Title: Drosophila melanogaster ecd Protein ecdysoneless [Q9W032]

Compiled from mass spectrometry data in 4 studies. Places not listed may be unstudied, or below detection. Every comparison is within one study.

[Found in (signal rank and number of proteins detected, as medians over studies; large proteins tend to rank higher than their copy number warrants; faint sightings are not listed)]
  preblastoderm embryo extract — no. 1400 of 2500 (1 study)
  larva — no. 2300 of 5000 (1 study)
  prepupa — no. 2700 of 6900 (1 study)
  S2R+ cells — no. 2500 of 4200 (1 study)

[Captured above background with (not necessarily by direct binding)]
  Myc::Ecd wild-type pull-down vs mock, in anti-Myc immunoprecipitates from Drosophila melanogaster S2 cells: 19x (n=4)
  Myc::Ecd del34 pull-down vs mock, in anti-Myc immunoprecipitates from Drosophila melanogaster S2 cells: 15x (n=4)